# Protein content of postmortem human cerebellar cortex grey matter from healthy adults [1-248 of 1491]

Grey matter of the lateral cerebellar cortex, from the pial surface down to the white matter, was dissected from frozen postmortem brains of adult men without psychiatric illness. Proteins were extracted with a mild detergent, digested and measured by label-free mass spectrometry. These samples served as the control group in a study of schizophrenia.

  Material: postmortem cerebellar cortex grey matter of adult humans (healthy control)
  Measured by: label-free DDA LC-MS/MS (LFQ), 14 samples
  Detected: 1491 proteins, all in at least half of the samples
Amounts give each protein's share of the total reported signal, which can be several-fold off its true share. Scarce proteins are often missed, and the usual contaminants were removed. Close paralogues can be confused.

GAPDH (Glyceraldehyde-3-phosphate dehydrogenase) [P04406]: 2.6%; MBP (Myelin basic protein) [P02686]: 2.1%; SPTAN1 (Spectrin alpha chain, non-erythrocytic 1) [Q13813]: 1.9%; ENO1 (Alpha-enolase) [P06733]: 1.9%; TUBA1A/TUBA1B/TUBA3E (Tubulin alpha-1A chain) [Q71U36]: 1.9%; ENO2 (Gamma-enolase) [P09104]: 1.7%; PLP1 (Myelin proteolipid protein) [P60201]: 1.5%; PEBP1 (Phosphatidylethanolamine-binding protein 1) [P30086]: 1.4%; ALB (Albumin) [P02768]: 1.4%; PKM (Pyruvate kinase) [H3BQ34]: 1.2%; DPYSL2 (Dihydropyrimidinase-related protein 2) [Q16555]: 1.1%; TPI1 (Triosephosphate isomerase) [P60174]: 1.1%; ACTB (Actin, cytoplasmic 1) [P60709]: 1.1%; PGK1 (Phosphoglycerate kinase 1) [P00558]: 0.98%; ALDOC (Fructose-bisphosphate aldolase C) [P09972]: 0.98%; HSPA8 (Heat shock cognate 71 kDa protein) [P11142]: 0.98%; MDH2 (Malate dehydrogenase, mitochondrial) [P40926]: 0.95%; CKB (Creatine kinase B-type) [P12277]: 0.92%; ATP1A3 (Sodium/potassium-transporting ATPase subunit alpha-3) [P13637]: 0.9%; SPTBN1 (Spectrin beta chain, non-erythrocytic 1) [Q01082]: 0.85%; HSPA1B/HSPA1A (Heat shock 70 kDa protein 1B) [P0DMV9]: 0.83%; ATP5F1B (ATP synthase F(1) complex subunit beta, mitochondrial) [P06576]: 0.82%; GPI (Glucose-6-phosphate isomerase) [P06744]: 0.77%; HBB (Hemoglobin subunit beta) [P68871]: 0.75%; TUBB4A (Tubulin beta-4A chain) [P04350]: 0.72%; PRDX2 (Peroxiredoxin-2) [P32119]: 0.72%; LDHB (L-lactate dehydrogenase B chain) [P07195]: 0.66%; ATP5F1A (ATP synthase F(1) complex subunit alpha, mitochondrial) [P25705]: 0.64%; STXBP1 (Syntaxin-binding protein 1) [P61764]: 0.62%; ACO2 (Aconitate hydratase, mitochondrial) [Q99798]: 0.61%.
S100B (Protein S100-B) [P04271]: 0.6%; NEFM (Neurofilament medium polypeptide) [P07197]: 0.57%; GPM6A (Neuronal membrane glycoprotein M6-a) [P51674]: 0.54%; SOD1 (Superoxide dismutase [Cu-Zn]) [P00441]: 0.54%; SLC25A4 (ADP/ATP translocase 1) [P12235]: 0.54%; HSP90AA1 (Heat shock protein HSP 90-alpha) [P07900]: 0.53%; GNAO1 (Guanine nucleotide-binding protein G(o) subunit alpha) [P09471]: 0.53%; TUBB4B (Tubulin beta-4B chain) [P68371]: 0.52%; ATP1B1 (Sodium/potassium-transporting ATPase subunit beta-1) [P05026]: 0.52%; ALDH1A1 (Aldehyde dehydrogenase 1A1) [P00352]: 0.52%; PRDX1 (Peroxiredoxin-1) [Q06830]: 0.49%; NEFL (Neurofilament light polypeptide) [P07196]: 0.47%; MDH1 (Malate dehydrogenase, cytoplasmic) [P40925]: 0.44%; HSPD1 (60 kDa heat shock protein, mitochondrial) [P10809]: 0.43%; CFL1 (Cofilin-1) [P23528]: 0.43%; SYN1 (Synapsin-1) [P17600]: 0.38%; ALDOA (Fructose-bisphosphate aldolase A) [P04075]: 0.38%; CALM1 (Calmodulin) [E7EMB3]: 0.38%; YWHAE (14-3-3 protein epsilon) [P62258]: 0.38%; ATP1A1 (Sodium/potassium-transporting ATPase subunit alpha-1) [P05023]: 0.37%; STX1B (Syntaxin-1B) [P61266]: 0.36%; VCAN (Versican core protein) [P13611]: 0.36%; CLTC (Clathrin heavy chain 1) [Q00610]: 0.35%; TKT (Transketolase) [P29401]: 0.35%; MAP1B (Microtubule-associated protein 1B) [P46821]: 0.35%; GFAP (Glial fibrillary acidic protein) [P14136]: 0.35%; PRDX5 (Peroxiredoxin-5, mitochondrial) [P30044]: 0.34%; VDAC1 (Non-selective voltage-gated ion channel VDAC1) [P21796]: 0.34%; PSAP (Prosaposin) [P07602]: 0.34%; YWHAZ (14-3-3 protein zeta/delta) [P63104]: 0.33%.
PVALB (Parvalbumin alpha) [P20472]: 0.33%; VDAC2 (Non-selective voltage-gated ion channel VDAC2) [P45880]: 0.33%; CALB1 (Calbindin) [P05937]: 0.31%; CNP (2',3'-cyclic-nucleotide 3'-phosphodiesterase) [P09543]: 0.3%; UQCRC2 (Cytochrome b-c1 complex subunit 2, mitochondrial) [P22695]: 0.3%; PARK7 (Parkinson disease protein 7) [Q99497]: 0.3%; CRMP1 (Dihydropyrimidinase-related protein 1) [Q14194]: 0.3%; PYGB (Glycogen phosphorylase, brain form) [P11216]: 0.29%; LDHA (L-lactate dehydrogenase A chain) [P00338]: 0.29%; NDRG2 (Protein NDRG2) [Q9UN36]: 0.29%; SEPTIN7 (Septin-7) [Q16181]: 0.29%; GNB1 (Guanine nucleotide-binding protein G(I)/G(S)/G(T) subunit beta-1) [P62873]: 0.28%; HSPE1 (10 kDa heat shock protein, mitochondrial) [P61604]: 0.27%; CKMT1A (Creatine kinase U-type, mitochondrial) [P12532]: 0.26%; HMGB1/HMGB1P1 (High mobility group protein B1) [P09429]: 0.26%; ATP1A2 (Sodium/potassium-transporting ATPase subunit alpha-2) [P50993]: 0.25%; GDI1 (Rab GDP dissociation inhibitor alpha) [P31150]: 0.25%; GDI2 (Rab GDP dissociation inhibitor beta) [P50395]: 0.25%; GSTP1 (Glutathione S-transferase P) [P09211]: 0.25%; MARCKS (Myristoylated alanine-rich C-kinase substrate) [P29966]: 0.24%; YWHAG (14-3-3 protein gamma) [P61981]: 0.24%; HK1 (Hexokinase-1) [P19367]: 0.24%; ITPR1 (Inositol 1,4,5-trisphosphate-gated calcium channel ITPR1) [Q14643]: 0.23%; SYT1 (Synaptotagmin-1) [P21579]: 0.23%; NCAM1 (Neural cell adhesion molecule 1) [P13591]: 0.23%; SOD2 (Superoxide dismutase [Mn], mitochondrial) [P04179]: 0.22%; NAPG (Gamma-soluble NSF attachment protein) [Q99747]: 0.22%; ANXA5 (Annexin A5) [P08758]: 0.22%; GLUD1 (Glutamate dehydrogenase 1, mitochondrial) [P00367]: 0.22%; H4C1 (Histone H4) [P62805]: 0.22%.
ANXA6 (Annexin A6) [P08133]: 0.21%; HSPA9 (Stress-70 protein, mitochondrial) [P38646]: 0.21%; GOT1 (Aspartate aminotransferase, cytoplasmic) [P17174]: 0.21%; PEA15 (Astrocytic phosphoprotein PEA-15) [Q15121]: 0.2%; MAPT (Microtubule-associated protein tau) [P10636]: 0.2%; SNCB (Beta-synuclein) [Q16143]: 0.2%; EEF1A2 (Elongation factor 1-alpha 2) [Q05639]: 0.2%; DBI (Acyl-CoA-binding protein) [P07108]: 0.19%; ATP5PO (ATP synthase peripheral stalk subunit OSCP, mitochondrial) [P48047]: 0.19%; VDAC3 (Non-selective voltage-gated ion channel VDAC3) [Q9Y277]: 0.19%; CADM3 (Cell adhesion molecule 3) [Q8N126]: 0.19%; PPIA (Peptidyl-prolyl cis-trans isomerase A) [P62937]: 0.19%; CTSD (Cathepsin D) [P07339]: 0.18%; ATP6V1B2 (V-type proton ATPase subunit B, brain isoform) [P21281]: 0.18%; ATP2B2 (Plasma membrane calcium-transporting ATPase 2) [Q01814]: 0.18%; TALDO1 (Transaldolase) [P37837]: 0.18%; PRDX6 (Peroxiredoxin-6) [P30041]: 0.18%; AKR1B1 (Aldo-keto reductase family 1 member B1) [P15121]: 0.18%; YWHAB (14-3-3 protein beta/alpha) [P31946]: 0.18%; UCHL1 (Ubiquitin carboxyl-terminal hydrolase isozyme L1) [P09936]: 0.17%; DYNC1H1 (Cytoplasmic dynein 1 heavy chain 1) [Q14204]: 0.17%; SERPINA1 (Alpha-1-antitrypsin) [P01009]: 0.17%; CNTN1 (Contactin-1) [Q12860]: 0.17%; SH3GL2 (Endophilin-A1) [Q99962]: 0.16%; GOT2 (Aspartate aminotransferase, mitochondrial) [P00505]: 0.16%; CAND1 (Cullin-associated NEDD8-dissociated protein 1) [Q86VP6]: 0.16%; FH (Fumarate hydratase, mitochondrial) [P07954]: 0.16%; CS (Citrate synthase, mitochondrial) [O75390]: 0.16%; DLD (Dihydrolipoyl dehydrogenase, mitochondrial) [P09622]: 0.16%; ALDH2 (Aldehyde dehydrogenase, mitochondrial) [P05091]: 0.16%.
DDAH1 (N(G),N(G)-dimethylarginine dimethylaminohydrolase 1) [O94760]: 0.16%; HSP90AB1 (Heat shock protein HSP 90-beta) [P08238]: 0.16%; CA1 (Carbonic anhydrase 1) [P00915]: 0.16%; CD9 (CD9 antigen) [P21926]: 0.15%; ANK2 (Ankyrin-2) [Q01484]: 0.15%; TPM4 (Tropomyosin alpha-4 chain) [P67936]: 0.15%; IMMT (MICOS complex subunit MIC60) [Q16891]: 0.14%; ATP6V1E1/ATP6V1E2 (V-type proton ATPase subunit E 1) [P36543]: 0.14%; HADHA (Trifunctional enzyme subunit alpha, mitochondrial) [P40939]: 0.14%; CD81 (CD81 antigen) [P60033]: 0.14%; SNCA (Alpha-synuclein) [P37840]: 0.14%; ABAT (4-aminobutyrate aminotransferase, mitochondrial) [P80404]: 0.14%; COX5B (Cytochrome c oxidase subunit 5B, mitochondrial) [P10606]: 0.14%; PGAM1 (Phosphoglycerate mutase 1) [P18669]: 0.14%; UQCRC1 (Cytochrome b-c1 complex subunit 1, mitochondrial) [P31930]: 0.14%; CALB2 (Calretinin) [P22676]: 0.14%; LCP1 (Plastin-2) [P13796]: 0.14%; FTH1 (Ferritin heavy chain) [P02794]: 0.13%; ATP5MG (ATP synthase F(0) complex subunit g, mitochondrial) [O75964]: 0.13%; LMNB2 (Lamin-B2) [Q03252]: 0.13%; DNM1 (Dynamin-1) [Q05193]: 0.13%; NDUFS1 (NADH-ubiquinone oxidoreductase 75 kDa subunit, mitochondrial) [P28331]: 0.13%; HSPA5 (Endoplasmic reticulum chaperone BiP) [P11021]: 0.13%; RAB1A (Ras-related protein Rab-1A) [P62820]: 0.13%; HP (Haptoglobin) [P00738]: 0.13%, found in 13 of 14; NEFH (Neurofilament heavy polypeptide) [P12036]: 0.13%; ACTA2/ACTG2 (Actin, aortic smooth muscle) [P62736]: 0.13%; PPP3CA (Protein phosphatase 3 catalytic subunit alpha) [Q08209]: 0.13%; CEND1 (Cell cycle exit and neuronal differentiation protein 1) [Q8N111]: 0.13%; CALR (Calreticulin) [P27797]: 0.12%.
RTN1 (Reticulon-1) [Q16799]: 0.12%; RHOA (Transforming protein RhoA) [P61586]: 0.12%; CNDP2 (Cytosolic non-specific dipeptidase) [Q96KP4]: 0.12%; BASP1 (Brain acid soluble protein 1) [P80723]: 0.12%; VSNL1 (Visinin-like protein 1) [P62760]: 0.12%; ATP5PD (ATP synthase peripheral stalk subunit d, mitochondrial) [O75947]: 0.12%; EPB41L3 (Band 4.1-like protein 3) [Q9Y2J2]: 0.12%; YWHAQ (14-3-3 protein theta) [P27348]: 0.12%; H2BC14/H2BC15/H2BC9/… (Histone H2B type 1-M) [Q99879]: 0.12%; INA (Alpha-internexin) [Q16352]: 0.12%; PDIA3 (Protein disulfide-isomerase A3) [P30101]: 0.12%; COX4I1 (Cytochrome c oxidase subunit 4 isoform 1, mitochondrial) [P13073]: 0.12%; ATP5PB (ATP synthase peripheral stalk subunit b, mitochondrial) [P24539]: 0.12%; PFN1 (Profilin-1) [P07737]: 0.12%; RAN (GTP-binding nuclear protein Ran) [P62826]: 0.12%; STIP1 (Stress-induced-phosphoprotein 1) [P31948]: 0.12%; AP2B1 (AP-2 complex subunit beta) [P63010]: 0.11%; PSD3 (PH and SEC7 domain-containing protein 3) [B4DKF8]: 0.11%; SEPTIN9 (Septin-9) [Q9UHD8]: 0.11%; SLC25A5 (ADP/ATP translocase 2) [P05141]: 0.11%; SYN2 (Synapsin-2) [Q92777]: 0.11%; IGHG1 (Immunoglobulin heavy constant gamma 1) [P01857]: 0.11%; VAT1L (Synaptic vesicle membrane protein VAT-1 homolog-like) [Q9HCJ6]: 0.11%; PPP2R1A (Serine/threonine-protein phosphatase 2A 65 kDa regulatory subunit A alpha isoform) [P30153]: 0.11%; TPPP (Tubulin polymerization-promoting protein) [O94811]: 0.11%; IDH2 (Isocitrate dehydrogenase [NADP], mitochondrial) [P48735]: 0.11%; AMPH (Amphiphysin) [P49418]: 0.11%; UQCRFS1/UQCRFS1P1 (Cytochrome b-c1 complex subunit Rieske, mitochondrial) [P47985]: 0.11%; TMSB4X (Thymosin beta-4) [P62328]: 0.11%, found in 12 of 14; HPCAL1/HPCA (Hippocalcin-like protein 1) [P37235]: 0.11%.
GSN (Gelsolin) [P06396]: 0.11%; RAB7A (Ras-related protein Rab-7a) [P51149]: 0.11%; PLEC (Plectin) [Q15149]: 0.1%; CD59 (CD59 glycoprotein) [P13987]: 0.1%; ATP6V1A (V-type proton ATPase catalytic subunit A) [P38606]: 0.1%; GLUL (Glutamine synthetase) [P15104]: 0.1%; RAP1B/RAP1BL (Ras-related protein Rap-1b) [P61224]: 0.1%; TNR (Tenascin-R) [Q92752]: 0.1%; NSF (Vesicle-fusing ATPase) [P46459]: 0.1%; LGALS1 (Galectin-1) [P09382]: 0.1%; ALDH5A1 (Succinate-semialdehyde dehydrogenase, mitochondrial) [P51649]: 0.099%; CA2 (Carbonic anhydrase 2) [P00918]: 0.099%; NPEPPS (Puromycin-sensitive aminopeptidase) [P55786]: 0.098%; SIRPA (Tyrosine-protein phosphatase non-receptor type substrate 1) [P78324]: 0.096%; MAP2 (Microtubule-associated protein 2) [P11137]: 0.095%; HDGFL3 (Hepatoma-derived growth factor-related protein 3) [Q9Y3E1]: 0.094%; NAPB (Beta-soluble NSF attachment protein) [Q9H115]: 0.092%; RAB3A (Ras-related protein Rab-3A) [P20336]: 0.092%; VCP (Transitional endoplasmic reticulum ATPase) [P55072]: 0.092%; CCT2 (T-complex protein 1 subunit beta) [P78371]: 0.091%; SEPTIN5 (Septin-5) [Q99719]: 0.091%; SEPTIN8 (Septin-8) [Q92599]: 0.09%; UBA1 (Ubiquitin-like modifier-activating enzyme 1) [P22314]: 0.09%; SNAP91 (Clathrin coat assembly protein AP180) [O60641]: 0.088%; RAB11B (Ras-related protein Rab-11B) [Q15907]: 0.088%; HNRNPA2B1 (Heterogeneous nuclear ribonucleoproteins A2/B1) [P22626]: 0.088%; CYCS (Cytochrome c) [P99999]: 0.087%; SEPTIN3 (Neuronal-specific septin-3) [Q9UH03]: 0.087%; LTA4H (Leukotriene A-4 hydrolase) [P09960]: 0.086%; ESD (S-formylglutathione hydrolase) [P10768]: 0.085%.
ETFA (Electron transfer flavoprotein subunit alpha, mitochondrial) [P13804]: 0.085%; NDUFA4 (Cytochrome c oxidase subunit NDUFA4) [O00483]: 0.084%; PGM1 (Phosphoglucomutase-1) [P36871]: 0.084%; PSIP1 (PC4 and SFRS1-interacting protein) [O75475]: 0.083%; DLST (Dihydrolipoyllysine-residue succinyltransferase component of 2-oxoglutarate dehydrogenase complex, mitochondrial) [P36957]: 0.081%; P4HB (Protein disulfide-isomerase) [P07237]: 0.081%; GAP43 (Neuromodulin) [P17677]: 0.081%; CBR1 (Carbonyl reductase [NADPH] 1) [P16152]: 0.081%; CRYAB (Alpha-crystallin B chain) [P02511]: 0.079%; SLC25A3 (Solute carrier family 25 member 3) [Q00325]: 0.079%; UQCRB (Cytochrome b-c1 complex subunit 7) [P14927]: 0.078%; AHNAK (Neuroblast differentiation-associated protein AHNAK) [Q09666]: 0.078%; BIN1 (Myc box-dependent-interacting protein 1) [O00499]: 0.078%; SEPTIN11 (Septin-11) [Q9NVA2]: 0.077%; TXN (Thioredoxin) [P10599]: 0.077%; HSP90B1 (Endoplasmin) [P14625]: 0.077%; TF (Serotransferrin) [P02787]: 0.077%; HNRNPK (Heterogeneous nuclear ribonucleoprotein K) [P61978]: 0.077%; ALDH1L1 (Cytosolic 10-formyltetrahydrofolate dehydrogenase) [O75891]: 0.077%; PPA1 (Inorganic pyrophosphatase) [Q15181]: 0.076%; CD47 (Leukocyte surface antigen CD47) [Q08722]: 0.075%; ALDH7A1 (Alpha-aminoadipic semialdehyde dehydrogenase) [P49419]: 0.075%; ATP5ME (ATP synthase F(0) complex subunit e, mitochondrial) [P56385]: 0.075%; NME2 (Nucleoside diphosphate kinase B) [P22392]: 0.074%; GATD3 (Glutamine amidotransferase-like class 1 domain-containing protein 3, mitochondrial) [P0DPI2]: 0.074%; MAP6 (Microtubule-associated protein 6) [Q96JE9]: 0.074%; OXCT1 (Succinyl-CoA:3-ketoacid coenzyme A transferase 1, mitochondrial) [P55809]: 0.074%; NNT (NAD(P) transhydrogenase, mitochondrial) [Q13423]: 0.074%; AK1 (Adenylate kinase isoenzyme 1) [P00568]: 0.073%; GLO1 (Lactoylglutathione lyase) [Q04760]: 0.072%.
FABP7 (Fatty acid-binding protein, brain) [O15540]: 0.072%; NIPSNAP1 (Protein NipSnap homolog 1) [Q9BPW8]: 0.072%; HADHB (Trifunctional enzyme subunit beta, mitochondrial) [P55084]: 0.072%; SNCG (Gamma-synuclein) [O76070]: 0.071%; H2AC20/H2AC18 (Histone H2A type 2-C) [Q16777]: 0.071%; OLA1 (Obg-like ATPase 1) [Q9NTK5]: 0.07%; ATP6V0D1 (V-type proton ATPase subunit d 1) [P61421]: 0.07%; ATP5F1C (ATP synthase F(1) complex subunit gamma, mitochondrial) [P36542]: 0.07%.

Glycolytic enzymes, tubulins and spectrins rank near the top, as do neuron-specific proteins such as gamma-enolase and Na+/K+-ATPase alpha-3, and the brain-type aldolase C, as expected for cerebellar tissue. Myelin basic protein and proteolipid protein are also prominent, reflecting myelinated axons within the cerebellar cortex and possibly some adjacent white matter. Hemoglobin beta and albumin rank fairly high because postmortem brain retains blood.